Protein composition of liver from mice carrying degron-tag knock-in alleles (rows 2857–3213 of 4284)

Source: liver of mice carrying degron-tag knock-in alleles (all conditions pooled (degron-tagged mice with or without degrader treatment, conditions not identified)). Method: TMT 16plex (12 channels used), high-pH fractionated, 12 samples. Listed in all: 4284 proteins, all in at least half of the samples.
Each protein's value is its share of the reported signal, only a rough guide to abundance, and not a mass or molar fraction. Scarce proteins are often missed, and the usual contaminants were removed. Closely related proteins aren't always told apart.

2857. Rabgef1 (Rab5 GDP/GTP exchange factor) [Q9JM13]  34 ppm
2858. C2cd2l (Phospholipid transfer protein C2CD2L) [Q80X80]  34 ppm
2859. Scfd2 (Sec1 family domain-containing protein 2) [Q8BTY8]  34 ppm
2860. Nt5e (5'-nucleotidase) [Q61503]  34 ppm
2861. Tor1b (Torsin-1B) [Q9ER41]  34 ppm
2862. Emc10 (ER membrane protein complex subunit 10) [Q3TAS6]  34 ppm
2863. Galnt1 (Polypeptide N-acetylgalactosaminyltransferase 1) [O08912]  34 ppm
2864. Cars2 (Probable cysteine--tRNA ligase, mitochondrial) [Q8BYM8]  34 ppm
2865. Lamtor1 (Ragulator complex protein LAMTOR1) [Q9CQ22]  34 ppm
2866. Shfl (Shiftless antiviral inhibitor of ribosomal frameshifting protein homolog) [Q8CAK3]  34 ppm
2867. Prkab1 (5'-AMP-activated protein kinase subunit beta-1) [Q9R078]  34 ppm
2868. Ero1b (ERO1-like protein beta) [Q8R2E9]  34 ppm
2869. Rxra/Rxrg/Rxrb (Retinoic acid receptor RXR-alpha) [P28700]  34 ppm
2870. Cirbp (Cold-inducible RNA-binding protein) [P60824]  34 ppm
2871. Ndufaf3 (NADH dehydrogenase [ubiquinone] 1 alpha subcomplex assembly factor 3) [Q9JKL4]  34 ppm
2872. Gyg1 (Glycogenin-1) [Q9R062]  34 ppm
2873. Ca8 (Carbonic anhydrase-related protein) [P28651]  33 ppm
2874. Epb41l5 (Band 4.1-like protein 5) [Q8BGS1]  33 ppm
2875. Bet1 (BET1 homolog) [O35623]  33 ppm
2876. Abhd15 (Protein ABHD15) [Q5F2F2]  33 ppm
2877. Bgn (Biglycan) [P28653]  33 ppm
2878. Uros (Uroporphyrinogen-III synthase) [P51163]  33 ppm
2879. Sf3b4 (Splicing factor 3B subunit 4) [Q8QZY9]  33 ppm
2880. Ppfibp1 (Liprin-beta-1) [Q8C8U0]  33 ppm
2881. Mrpl47 (Large ribosomal subunit protein uL29m) [Q8K2Y7]  33 ppm
2882. Thumpd3 (tRNA (guanine(6)-N(2))-methyltransferase THUMP3) [P97770]  33 ppm
2883. Cant1 (Soluble calcium-activated nucleotidase 1) [Q8VCF1]  33 ppm
2884. Yy1/Zfp42/Yy2 (Transcriptional repressor protein YY1) [Q00899]  33 ppm
2885. Rab43 (Ras-related protein Rab-43) [Q8CG50]  33 ppm
2886. Igkv12-41 (Ig kappa chain V-V region MOPC 149) [P01636]  33 ppm
2887. Sdf4 (45 kDa calcium-binding protein) [Q61112]  33 ppm
2888. Slc7a2 (Cationic amino acid transporter 2) [P18581]  33 ppm
2889. Smim12 (Small integral membrane protein 12) [Q78RX3]  33 ppm
2890. Itsn1 (Intersectin-1) [Q9Z0R4]  33 ppm
2891. Top3b (DNA topoisomerase 3-beta-1) [Q9Z321]  33 ppm
2892. Nid1 (Nidogen-1) [P10493]  33 ppm
2893. Myef2 (Myelin expression factor 2) [Q8C854]  33 ppm
2894. Cyp4f15 (Cyp4f15 protein) [Q8VCA4]  33 ppm
2895. Cyp2b13 (Cytochrome P450) [A6H6J2]  33 ppm
2896. F7 (Coagulation factor VII) [P70375]  33 ppm
2897. Aip (AH receptor-interacting protein) [O08915]  33 ppm
2898. Mrps5 (Small ribosomal subunit protein uS5m) [Q99N87]  33 ppm
2899. Hnrnpul1 (Heterogeneous nuclear ribonucleoprotein U-like protein 1) [Q8VDM6]  33 ppm
2900. Cyp4b1 (Cytochrome P450 4B1) [Q64462]  33 ppm
2901. Miga2 (Mitoguardin 2) [Q8BK03]  33 ppm
2902. Lsm4 (U6 snRNA-associated Sm-like protein LSm4) [Q9QXA5]  33 ppm
2903. Habp4 (Intracellular hyaluronan-binding protein 4) [Q9JKS5]  33 ppm
2904. Atp9b (Probable phospholipid-transporting ATPase IIB) [P98195]  33 ppm
2905. Atg16l1 (Autophagy-related protein 16-1) [Q8C0J2]  33 ppm
2906. Vps28 (Vacuolar protein sorting-associated protein 28 homolog) [Q9D1C8]  32 ppm
2907. Wdr91 (WD repeat-containing protein 91) [Q7TMQ7]  32 ppm
2908. Eif2b1 (Translation initiation factor eIF2B subunit alpha) [Q99LC8]  32 ppm
2909. Ptpn23 (Tyrosine-protein phosphatase non-receptor type 23) [Q6PB44]  32 ppm
2910. Gch1 (GTP cyclohydrolase 1) [Q05915]  32 ppm
2911. Ifitm3/Ifitm2 (Interferon-induced transmembrane protein 3) [Q9CQW9]  32 ppm
2912. Rasip1 (Ras-interacting protein 1) [Q3U0S6]  32 ppm
2913. Bcas2 (Pre-mRNA-splicing factor SPF27) [Q9D287]  32 ppm
2914. Lrp1b (Low-density lipoprotein receptor-related protein 1B) [Q9JI18]  32 ppm
2915. Ddx39a (ATP-dependent RNA helicase DDX39A) [Q8VDW0]  32 ppm
2916. Xpot (Exportin-T) [Q9CRT8]  32 ppm
2917. Tm9sf1 (Transmembrane 9 superfamily member 1) [Q9DBU0]  32 ppm
2918. Rad21 (Double-strand-break repair protein rad21 homolog) [Q61550]  32 ppm
2919. Sec24b (SEC24 homolog B, COPII coat complex component) [Q80ZX0]  32 ppm
2920. Wdr12 (Ribosome biogenesis protein WDR12) [Q9JJA4]  32 ppm
2921. Gnl1 (Guanine nucleotide-binding protein-like 1) [P36916]  32 ppm
2922. Cox17 (Cytochrome c oxidase copper chaperone) [P56394]  32 ppm
2923. Commd3 (COMM domain-containing protein 3) [Q63829]  32 ppm
2924. Tiprl (TIP41-like protein) [Q8BH58]  32 ppm
2925. Ogfr (Opioid growth factor receptor) [Q99PG2]  32 ppm
2926. Rp2 (Protein XRP2) [Q9EPK2]  32 ppm
2927. Znf326 (DBIRD complex subunit ZNF326) [O88291]  32 ppm
2928. Galk2 (N-acetylgalactosamine kinase) [Q68FH4]  32 ppm
2929. Hopx (Homeodomain-only protein) [Q8R1H0]  32 ppm
2930. Srp19 (Signal recognition particle 19 kDa protein) [Q9D7A6]  32 ppm
2931. Synj1 (Synaptojanin-1) [Q8CHC4]  31 ppm
2932. Derl2 (Derlin-2) [Q8BNI4]  31 ppm
2933. Gigyf2 (GRB10-interacting GYF protein 2) [Q6Y7W8]  31 ppm
2934. Mpo (Myeloperoxidase) [P11247]  31 ppm
2935. Dynll1 (Dynein light chain 1, cytoplasmic) [P63168]  31 ppm
2936. Lcat (Phosphatidylcholine-sterol acyltransferase) [P16301]  31 ppm
2937. Mrpl35 (Large ribosomal subunit protein bL35m) [Q9CQL6]  31 ppm
2938. Gls (Glutaminase kidney isoform, mitochondrial) [D3Z7P3]  31 ppm
2939. Cab39 (Calcium-binding protein 39) [Q06138]  31 ppm
2940. Faf1 (FAS-associated factor 1) [P54731]  31 ppm
2941. Vmp1 (Vacuole membrane protein 1) [Q99KU0]  31 ppm
2942. Eif4g3 (Eukaryotic translation initiation factor 4 gamma 3) [Q80XI3]  31 ppm
2943. F5 (Coagulation factor V) [O88783]  31 ppm
2944. Fdx2 (Ferredoxin-2, mitochondrial) [Q9CPW2]  31 ppm
2945. Pnpla8 (Calcium-independent phospholipase A2-gamma) [Q8K1N1]  31 ppm
2946. Gna13 (Guanine nucleotide-binding protein subunit alpha-13) [P27601]  31 ppm
2947. Gnpda1 (Glucosamine-6-phosphate deaminase 1) [O88958]  31 ppm
2948. Csnk1d/Csnk1e (Casein kinase I isoform delta) [Q9DC28]  31 ppm
2949. Ptma (Prothymosin alpha) [P26350]  31 ppm
2950. Ccdc127 (Coiled-coil domain-containing protein 127) [Q3TC33]  31 ppm
2951. Dhrs7l (Dehydrogenase/reductase 7 like 1) [A0A140LIS8]  31 ppm
2952. Timm10 (Mitochondrial import inner membrane translocase subunit Tim10) [P62073]  31 ppm
2953. Chmp2a (Charged multivesicular body protein 2a) [Q9DB34]  31 ppm
2954. Mrpl16 (Large ribosomal subunit protein uL16m) [Q99N93]  30 ppm
2955. Thoc3 (THO complex subunit 3) [Q8VE80]  30 ppm
2956. Diaph2 (Protein diaphanous homolog 2) [O70566]  30 ppm
2957. Trmt10c (tRNA methyltransferase 10 homolog C) [Q3UFY8]  30 ppm
2958. Pts (6-pyruvoyl tetrahydrobiopterin synthase) [Q9R1Z7]  30 ppm
2959. Eif2s3y (Eukaryotic translation initiation factor 2 subunit 3, Y-linked) [Q9Z0N2]  30 ppm
2960. Mrps11 (Small ribosomal subunit protein uS11m) [Q9DCA2]  30 ppm
2961. Stat2 (Signal transducer and activator of transcription 2) [Q9WVL2]  30 ppm
2962. Cstf2 (Cleavage stimulation factor subunit 2) [Q8BIQ5]  30 ppm
2963. Babam1 (BRISC and BRCA1-A complex member 1) [Q3UI43]  30 ppm
2964. Mta2 (Metastasis-associated protein MTA2) [Q9R190]  30 ppm
2965. TCAIM (T-cell activation inhibitor, mitochondrial) [Q66JZ4]  30 ppm
2966. Phka2 (Phosphorylase b kinase regulatory subunit alpha, liver isoform) [Q8BWJ3]  30 ppm
2967. Sarnp (SAP domain-containing ribonucleoprotein) [Q9D1J3]  30 ppm
2968. Bid (BH3-interacting domain death agonist) [P70444]  30 ppm
2969. Serpina3m (Serine protease inhibitor A3M) [Q03734]  30 ppm
2970. Lyz2/Lyz1 (Lysozyme C-2) [P08905]  30 ppm
2971. Magohb/Magoh (Protein mago nashi homolog 2) [Q9CQL1]  30 ppm
2972. Selenof (Selenoprotein F) [Q9ERR7]  30 ppm
2973. Slc33a1 (Acetyl-coenzyme A transporter 1) [Q99J27]  30 ppm
2974. Plbd2 (Putative phospholipase B-like 2) [Q3TCN2]  30 ppm
2975. Akr1b7 (Aldo-keto reductase family 1 member B7) [P21300]  30 ppm
2976. Scrib (Protein scribble homolog) [Q80U72]  30 ppm
2977. Slc25a23 (Mitochondrial adenyl nucleotide antiporter SLC25A23) [Q6GQS1]  30 ppm
2978. Snrpd1 (Small nuclear ribonucleoprotein Sm D1) [P62315]  30 ppm
2979. Arhgap35 (Rho GTPase-activating protein 35) [Q91YM2]  30 ppm
2980. Gtf2i (General transcription factor II-I) [Q9ESZ8]  30 ppm
2981. Lrg1 (Leucine-rich HEV glycoprotein) [Q91XL1]  30 ppm
2982. Mrpl44 (Large ribosomal subunit protein mL44) [Q9CY73]  30 ppm
2983. Itgb2 (Integrin beta-2) [P11835]  30 ppm
2984. Cwc22 (Pre-mRNA-splicing factor CWC22 homolog) [Q8C5N3]  30 ppm
2985. Chtop (Chromatin target of PRMT1 protein) [Q9CY57]  30 ppm
2986. Cpn1 (Carboxypeptidase N catalytic chain) [Q9JJN5]  30 ppm
2987. Myorg (Myogenesis-regulating glycosidase) [Q69ZQ1]  30 ppm
2988. Rabl3 (Rab-like protein 3) [Q9D4V7]  29 ppm
2989. Man2c1 (Alpha-mannosidase 2C1) [Q91W89]  29 ppm
2990. Enpp4 (Bis(5'-adenosyl)-triphosphatase enpp4) [Q8BTJ4]  29 ppm
2991. Kng2 (HMW kininogen-II) [Q6S9I3]  29 ppm
2992. Exoc5 (Exocyst complex component 5) [Q3TPX4]  29 ppm
2993. Pik3c3 (Phosphatidylinositol 3-kinase catalytic subunit type 3) [Q6PF93]  29 ppm
2994. Tmem120a (Transmembrane protein 120A) [Q8C1E7]  29 ppm
2995. Lias (Lipoyl synthase, mitochondrial) [Q99M04]  29 ppm
2996. Mbnl1 (Muscleblind-like protein 1) [Q9JKP5]  29 ppm
2997. Gpat3 (Glycerol-3-phosphate acyltransferase 3) [Q8C0N2]  29 ppm
2998. Mtus1 (Microtubule-associated tumor suppressor 1 homolog) [Q5HZI1]  29 ppm
2999. Cuta (Protein CutA) [Q9CQ89]  29 ppm
3000. Nup205 (Nucleoporin 205) [B9EJ54]  29 ppm
3001. Drg2 (Developmentally-regulated GTP-binding protein 2) [Q9QXB9]  29 ppm
3002. Akr1c20 (Akr1c20 protein) [Q8VC77]  29 ppm
3003. Mtatp8 (ATP synthase F(0) complex subunit 8) [P03930]  29 ppm
3004. Tmem70 (Transmembrane protein 70, mitochondrial) [Q921N7]  29 ppm
3005. Nhp2 (H/ACA ribonucleoprotein complex subunit 2) [Q9CRB2]  28 ppm
3006. Brk1 (Protein BRICK1) [Q91VR8]  28 ppm
3007. Sec61g (Protein transport protein Sec61 subunit gamma) [P60060]  28 ppm
3008. Rpl22l1 (Ribosomal protein eL22-like 1) [Q9D7S7]  28 ppm
3009. Chchd7 (Coiled-coil-helix-coiled-coil-helix domain-containing protein 7) [Q8K2Q5]  28 ppm
3010. Mrpl18 (Large ribosomal subunit protein uL18m) [Q9CQL5]  28 ppm
3011. Prmt5 (Protein arginine N-methyltransferase 5) [Q8CIG8]  28 ppm
3012. Fam210b (Protein FAM210B, mitochondrial) [Q9D8B6]  28 ppm
3013. Ciao1 (Probable cytosolic iron-sulfur protein assembly protein CIAO1) [Q99KN2]  28 ppm
3014. Ddx18 (ATP-dependent RNA helicase DDX18) [Q8K363]  28 ppm
3015. Abcd1 (ATP-binding cassette sub-family D member 1) [P48410]  28 ppm
3016. Serpinb9 (Leukocyte elastase inhibitor) [O08797]  28 ppm
3017. Plod1 (Procollagen-lysine,2-oxoglutarate 5-dioxygenase 1) [Q9R0E2]  28 ppm
3018. Gsk3a (Glycogen synthase kinase-3 alpha) [Q2NL51]  28 ppm
3019. Cd47 (Leukocyte surface antigen CD47) [Q61735]  28 ppm
3020. Snx8 (Sorting nexin-8) [Q8CFD4]  28 ppm
3021. Vps35l (VPS35 endosomal protein-sorting factor-like) [Q8BWQ6]  28 ppm
3022. Mapre3 (Microtubule-associated protein RP/EB family member 3) [Q6PER3]  28 ppm
3023. Snx1 (Sorting nexin-1) [Q9WV80]  28 ppm
3024. Pex13 (Peroxisomal membrane protein PEX13) [Q9D0K1]  28 ppm
3025. Mcam (Cell surface glycoprotein MUC18) [Q8R2Y2]  28 ppm
3026. Fars2 (Phenylalanine--tRNA ligase, mitochondrial) [Q99M01]  28 ppm
3027. Gatd1 (Glutamine amidotransferase-like class 1 domain-containing protein 1) [Q8BFQ8]  28 ppm
3028. Parp14 (Protein mono-ADP-ribosyltransferase PARP14) [Q2EMV9]  28 ppm
3029. Sigmar1 (Sigma non-opioid intracellular receptor 1) [O55242]  28 ppm
3030. Sphk2 (Sphingosine kinase 2) [Q9JIA7]  28 ppm
3031. Fn3krp (Ketosamine-3-kinase) [Q8K274]  28 ppm
3032. Fcn1 (Ficolin-1) [O70165]  28 ppm
3033. Proz (Vitamin K-dependent protein Z) [Q9CQW3]  27 ppm
3034. Gtf3c2 (General transcription factor 3C polypeptide 2) [Q8BL74]  27 ppm
3035. Ptprd (Receptor-type tyrosine-protein phosphatase delta) [Q64487]  27 ppm
3036. Parp12 (Protein mono-ADP-ribosyltransferase PARP12) [Q8BZ20]  27 ppm
3037. Fbxo3 (F-box only protein 3) [Q9DC63]  27 ppm
3038. Vnn1 (Pantetheinase) [Q9Z0K8]  27 ppm
3039. Clec4g (C-type lectin domain family 4 member G) [Q8BNX1]  27 ppm
3040. Trnt1 (CCA tRNA nucleotidyltransferase 1, mitochondrial) [Q8K1J6]  27 ppm
3041. Ndufb6 (NADH dehydrogenase [ubiquinone] 1 beta subcomplex subunit 6) [Q3UIU2]  27 ppm
3042. Coa3 (Cytochrome c oxidase assembly factor 3 homolog, mitochondrial) [Q9D2R6]  27 ppm
3043. Rpl36a (Large ribosomal subunit protein eL42) [P83882]  27 ppm
3044. Itsn2 (Intersectin-2) [Q9Z0R6]  27 ppm
3045. Cog6 (Conserved oligomeric Golgi complex subunit 6) [Q8R3I3]  27 ppm
3046. Phldb2 (Pleckstrin homology-like domain family B member 2) [Q8K1N2]  27 ppm
3047. Baz1b (Tyrosine-protein kinase BAZ1B) [Q9Z277]  27 ppm
3048. Selenos (Selenoprotein S) [Q9BCZ4]  27 ppm
3049. Dynlt3 (Dynein light chain Tctex-type 3) [P56387]  27 ppm
3050. Tars3 (Threonine--tRNA ligase 2, cytoplasmic) [Q8BLY2]  27 ppm
3051. Bles03 (UPF0696 protein C11orf68 homolog) [Q8VD62]  27 ppm
3052. Igfbp7 (Insulin-like growth factor-binding protein 7) [Q61581]  27 ppm
3053. Itga9 (Integrin alpha-9) [B8JK39]  27 ppm
3054. Dguok (Deoxyguanosine kinase, mitochondrial) [Q9QX60]  27 ppm
3055. Dpp9 (Dipeptidyl peptidase 9) [Q8BVG4]  27 ppm
3056. Rab21 (Ras-related protein Rab-21) [P35282]  27 ppm
3057. Cfd (Complement factor D) [P03953]  27 ppm
3058. Tmx3 (Protein disulfide-isomerase TMX3) [Q8BXZ1]  27 ppm
3059. Ifi30 (Gamma-interferon-inducible lysosomal thiol reductase) [Q9ESY9]  27 ppm
3060. Ppil2 (RING-type E3 ubiquitin-protein ligase PPIL2) [Q9D787]  27 ppm
3061. Chn2 (Beta-chimaerin) [Q80XD1]  27 ppm
3062. Nt5c2 (Cytosolic purine 5'-nucleotidase) [Q3V1L4]  27 ppm
3063. Oas1a (2'-5'-oligoadenylate synthase 1A) [P11928]  27 ppm
3064. Ube4b (Ubiquitin conjugation factor E4 B) [Q9ES00]  27 ppm
3065. Fnbp1l (Formin-binding protein 1-like) [Q8K012]  27 ppm
3066. Slc37a4 (Solute carrier family 37 (Glucose-6-phosphate transporter), member 4) [Q9D1F9]  27 ppm
3067. Trabd (TraB domain-containing protein) [Q99JY4]  27 ppm
3068. Hspb8 (Heat shock protein beta-8) [Q9JK92]  26 ppm
3069. Sult3a1 (Amine sulfotransferase) [O35403]  26 ppm
3070. Dctn4 (Dynactin subunit 4) [Q8CBY8]  26 ppm
3071. Rab35 (Ras-related protein Rab-35) [Q6PHN9]  26 ppm
3072. Rnf40 (E3 ubiquitin-protein ligase BRE1B) [Q3U319]  26 ppm
3073. Kpna1 (Importin subunit alpha-5) [Q60960]  26 ppm
3074. Ripor1 (Rho family-interacting cell polarization regulator 1) [Q68FE6]  26 ppm
3075. Armc6 (Armadillo repeat-containing protein 6) [Q8BNU0]  26 ppm
3076. Napsa (Napsin-A) [O09043]  26 ppm
3077. Rtf2 (Replication termination factor 2) [Q99K95]  26 ppm
3078. Sdhaf4 (Succinate dehydrogenase assembly factor 4, mitochondrial) [Q8BTE0]  26 ppm
3079. Ube2g2 (Ubiquitin-conjugating enzyme E2 G2) [P60605]  26 ppm
3080. Kpna2 (Importin subunit alpha-1) [P52293]  26 ppm
3081. Igkv1-117 (Ig kappa chain V-II region 26-10) [P01631]  26 ppm
3082. Ube2f (NEDD8-conjugating enzyme UBE2F) [Q9CY34]  26 ppm
3083. Ascc3 (Activating signal cointegrator 1 complex subunit 3) [E9PZJ8]  26 ppm
3084. Ppfia1 (Ppfia1 protein) [B2RXQ2]  26 ppm
3085. Dtd2 (D-aminoacyl-tRNA deacylase 2) [Q8BHA3]  26 ppm
3086. Clec3b (Tetranectin) [P43025]  26 ppm
3087. Nfib (Nuclear factor 1 B-type) [P97863]  26 ppm
3088. Psme3ip1 (PSME3-interacting protein) [Q91WE2]  26 ppm
3089. Polr2d (DNA-directed RNA polymerase II subunit RPB4) [Q9D7M8]  26 ppm
3090. Tcirg1 (V-type proton ATPase subunit a) [Q9JHF5]  26 ppm
3091. Slc38a4 (Sodium-coupled neutral amino acid transporter 4) [Q8R1S9]  26 ppm
3092. Rabep1 (Rab GTPase-binding effector protein 1) [O35551]  26 ppm
3093. Sema4g (Semaphorin-4G) [Q9WUH7]  26 ppm
3094. Smarca5/Smarca1 (SWI/SNF-related matrix-associated actin-dependent regulator of chromatin subfamily A member 5) [Q91ZW3]  26 ppm
3095. Cmc4 (Cx9C motif-containing protein 4) [Q61908]  26 ppm
3096. Gfer (FAD-linked sulfhydryl oxidase ALR) [P56213]  26 ppm
3097. Srsf4 (Serine/arginine-rich splicing factor 4) [Q8VE97]  26 ppm
3098. Dpy19l1 (Protein C-mannosyl-transferase DPY19L1) [A6X919]  26 ppm
3099. Mif4gd (MIF4G domain-containing protein) [Q3UBZ5]  26 ppm
3100. Ctdsp1/Ctdspl (Carboxy-terminal domain RNA polymerase II polypeptide A small phosphatase 1) [P58466]  26 ppm
3101. Tns2 (Tensin-2) [Q8CGB6]  26 ppm
3102. Mrps25 (Small ribosomal subunit protein mS25) [Q9D125]  26 ppm
3103. Tns3 (Tensin-3) [Q5SSZ5]  26 ppm
3104. Klkb1 (Plasma kallikrein) [P26262]  26 ppm
3105. Gak (Cyclin-G-associated kinase) [Q99KY4]  26 ppm
3106. Glyr1 (Cytokine-like nuclear factor N-PAC) [Q922P9]  26 ppm
3107. Lrrfip2 (Leucine-rich repeat flightless-interacting protein 2) [Q91WK0]  26 ppm
3108. Gtf3c1 (General transcription factor 3C polypeptide 1) [Q8K284]  26 ppm
3109. Rae1 (mRNA export factor) [Q8C570]  26 ppm
3110. Fam98c (Family with sequence similarity 98, member C) [E9PYD1]  25 ppm
3111. Cyp2c69 (Cytochrome P450, family 2, subfamily c, polypeptide 69) [E9PXC3]  25 ppm
3112. Stx7 (Syntaxin-7) [O70439]  25 ppm
3113. Ddhd2 (Triacylglycerol hydrolase DDHD2) [Q80Y98]  25 ppm
3114. Ptpn12 (Tyrosine-protein phosphatase non-receptor type 12) [P35831]  25 ppm
3115. Rhog (Rho-related GTP-binding protein RhoG) [P84096]  25 ppm
3116. Abhd2 (Monoacylglycerol lipase ABHD2) [Q9QXM0]  25 ppm
3117. Ank3 (Ankyrin-3) [G5E8K5]  25 ppm
3118. Phkg2 (Phosphorylase b kinase gamma catalytic chain, liver/testis isoform) [Q9DB30]  25 ppm
3119. Plvap (Plasmalemma vesicle-associated protein) [Q91VC4]  25 ppm
3120. Itm2b (Integral membrane protein 2B) [O89051]  25 ppm
3121. Rps6kb1/Rps6kb2 (Ribosomal protein S6 kinase beta-1) [Q8BSK8]  25 ppm
3122. Pex11g (Peroxisomal membrane protein 11C) [Q6P6M5]  25 ppm
3123. Ppt2 (Lysosomal thioesterase PPT2) [O35448]  25 ppm
3124. Fam114a2 (Protein FAM114A2) [Q8VE88]  25 ppm
3125. Nmd3 (60S ribosomal export protein NMD3) [Q99L48]  25 ppm
3126. Ndufaf6 (NADH dehydrogenase (ubiquinone) complex I, assembly factor 6) [A2AIL4]  25 ppm
3127. Cyp3a41a (Cytochrome P450 3A41) [Q9JMA7]  25 ppm
3128. Ltn1 (E3 ubiquitin-protein ligase listerin) [Q6A009]  25 ppm
3129. Mocs3 (Adenylyltransferase and sulfurtransferase MOCS3) [A2BDX3]  25 ppm
3130. Ighg2b (Immunoglobulin heavy constant gamma 2B) [P01867]  25 ppm
3131. Ncald (Neurocalcin-delta) [Q91X97]  25 ppm
3132. Sult1c2 (Sulfotransferase 1C2) [Q9D939]  25 ppm
3133. Pard3 (Partitioning defective 3 homolog) [Q99NH2]  25 ppm
3134. Pcmtd1 (Protein-L-isoaspartate O-methyltransferase domain-containing protein 1) [P59913]  25 ppm
3135. Abhd3 (Phospholipase ABHD3) [Q91ZH7]  25 ppm
3136. Hook2 (Protein Hook homolog 2) [Q7TMK6]  25 ppm
3137. Rbm15 (RNA-binding protein 15) [Q0VBL3]  25 ppm
3138. Ube4a (Ubiquitin conjugation factor E4 A) [E9Q735]  25 ppm
3139. Nub1 (NEDD8 ultimate buster 1) [P54729]  24 ppm
3140. Rela (Transcription factor p65) [Q04207]  24 ppm
3141. Elovl5 (Very long chain fatty acid elongase 5) [Q8BHI7]  24 ppm
3142. Uck1 (Uridine-cytidine kinase 1) [P52623]  24 ppm
3143. Ahsa2 (Activator of 90 kDa heat shock protein ATPase homolog 2) [Q8N9S3]  24 ppm
3144. Agrn (Agrin) [A2ASQ1]  24 ppm
3145. Mrpl40 (Large ribosomal subunit protein mL40) [Q9Z2Q5]  24 ppm
3146. Thbs1 (Thrombospondin-1) [P35441]  24 ppm
3147. Micos10 (MICOS complex subunit Mic10) [Q7TNS2]  24 ppm
3148. Adam10 (Disintegrin and metalloproteinase domain-containing protein 10) [O35598]  24 ppm
3149. Tle3/Tle1/Tle4 (Transducin-like enhancer protein 3) [Q08122]  24 ppm
3150. Amy1 (Alpha-amylase 1) [P00687]  24 ppm
3151. Nenf (Neudesin) [Q9CQ45]  24 ppm
3152. Mien1 (Migration and invasion enhancer 1) [Q9CQ86]  24 ppm
3153. Uqcc4 (Ubiquinol-cytochrome c reductase complex assembly factor 4) [Q6RUT7]  24 ppm
3154. Hexb (Beta-hexosaminidase subunit beta) [P20060]  24 ppm
3155. Dpysl3 (Dihydropyrimidinase-related protein 3) [Q62188]  24 ppm
3156. Scamp3 (Secretory carrier-associated membrane protein 3) [O35609]  24 ppm
3157. Chchd2 (Coiled-coil-helix-coiled-coil-helix domain-containing protein 2) [Q9D1L0]  24 ppm
3158. Dhrsx (Polyprenol dehydrogenase) [Q8VBZ0]  24 ppm
3159. Herpud1 (Homocysteine-responsive endoplasmic reticulum-resident ubiquitin-like domain member 1 protein) [Q9JJK5]  24 ppm
3160. Nanp (N-acylneuraminate-9-phosphatase) [Q9CPT3]  24 ppm
3161. Srp14 (Signal recognition particle 14 kDa protein) [P16254]  24 ppm
3162. Ppp2r5c (Serine/threonine-protein phosphatase 2A 56 kDa regulatory subunit gamma isoform) [Q60996]  24 ppm
3163. Smyd5 (Protein-lysine N-trimethyltransferase SMYD5) [Q3TYX3]  24 ppm
3164. Tmx4 (Thioredoxin-related transmembrane protein 4) [Q8C0L0]  24 ppm
3165. Slc25a16 (Solute carrier family 25 member 16) [Q8C0K5]  24 ppm
3166. Ints7 (Integrator complex subunit 7) [Q7TQK1]  23 ppm
3167. Ubr2 (E3 ubiquitin-protein ligase UBR2) [Q6WKZ8]  23 ppm
3168. Npm3 (Nucleoplasmin-3) [Q9CPP0]  23 ppm
3169. Cela2a (Chymotrypsin-like elastase family member 2A) [P05208]  23 ppm
3170. Msmo1 (Methylsterol monooxygenase 1) [Q9CRA4]  23 ppm
3171. Vti1b (Vesicle transport through interaction with t-SNAREs homolog 1B) [O88384]  23 ppm
3172. Ctbs (Di-N-acetylchitobiase) [Q8R242]  23 ppm
3173. Rbm10 (RNA-binding protein 10) [Q99KG3]  23 ppm
3174. Fxn (Frataxin, mitochondrial) [O35943]  23 ppm
3175. Mrps17 (Small ribosomal subunit protein uS17m) [Q9CQE3]  23 ppm
3176. Opa3 (Optic atrophy 3 protein homolog) [Q505D7]  23 ppm
3177. Nid2 (Nidogen-2) [O88322]  23 ppm
3178. Evi5 (Ecotropic viral integration site 5 protein) [P97366]  23 ppm
3179. Micall1 (MICAL-like protein 1) [Q8BGT6]  23 ppm
3180. C8g (Complement component C8 gamma chain) [Q8VCG4]  23 ppm
3181. Hspa12a (Heat shock 70 kDa protein 12A) [Q8K0U4]  23 ppm
3182. Stx5 (Syntaxin-5) [Q8K1E0]  23 ppm
3183. Nup50 (Nuclear pore complex protein Nup50) [Q9JIH2]  23 ppm
3184. Fam151b (Protein FAM151B) [D3YUE4]  23 ppm
3185. Krt7 (Keratin, type II cytoskeletal 7) [Q9DCV7]  23 ppm
3186. Tmx2 (Thioredoxin-related transmembrane protein 2) [Q9D710]  23 ppm
3187. Ftsj3 (pre-rRNA 2'-O-ribose RNA methyltransferase FTSJ3) [Q9DBE9]  23 ppm
3188. Lin7c (Protein lin-7 homolog C) [O88952]  23 ppm
3189. Sdcbp (Syntenin-1) [O08992]  23 ppm
3190. Gtpbp1 (GTP-binding protein 1) [O08582]  23 ppm
3191. Washc4 (WASH complex subunit 4) [Q3UMB9]  23 ppm
3192. Afg1l (AFG1-like ATPase) [Q3V384]  23 ppm
3193. Elovl2 (Very long chain fatty acid elongase 2) [Q9JLJ4]  23 ppm
3194. Ddrgk1 (DDRGK domain-containing protein 1) [Q80WW9]  23 ppm
3195. Agt (Angiotensinogen) [P11859]  23 ppm
3196. Prxl2b (Prostamide/prostaglandin F synthase) [Q9DB60]  23 ppm
3197. Oga (Protein O-GlcNAcase) [Q9EQQ9]  23 ppm
3198. Sgpp1 (Sphingosine-1-phosphate phosphatase 1) [Q9JI99]  23 ppm
3199. Ppat (Amidophosphoribosyltransferase) [Q8CIH9]  22 ppm
3200. Copz2 (Coatomer subunit zeta-2) [Q9JHH9]  22 ppm
3201. Armc10 (Armadillo repeat-containing protein 10) [Q9D0L7]  22 ppm
3202. Prkaa1 (5'-AMP-activated protein kinase catalytic subunit alpha-1) [Q5EG47]  22 ppm
3203. Fam3c (Protein FAM3C) [Q91VU0]  22 ppm
3204. Ciao3 (Cytosolic iron-sulfur assembly component 3) [Q7TMW6]  22 ppm
3205. Prp4k (Serine/threonine-protein kinase PRP4 homolog) [Q61136]  22 ppm
3206. Mbd2 (Methyl-CpG-binding domain protein 2) [Q9Z2E1]  22 ppm
3207. Add1 (Alpha-adducin) [Q9QYC0]  22 ppm
3208. Itprid2 (Protein ITPRID2) [Q922B9]  22 ppm
3209. F9 (Coagulation factor IX) [P16294]  22 ppm
3210. Ifit3 (Interferon-induced protein with tetratricopeptide repeats 3) [Q64345]  22 ppm
3211. Mtif2 (Translation initiation factor IF-2, mitochondrial) [Q91YJ5]  22 ppm
3212. Fam114a1 (Protein Noxp20) [Q9D281]  22 ppm
3213. Slc25a46 (Mitochondrial outer membrane protein SLC25A46) [Q9CQS4]  22 ppm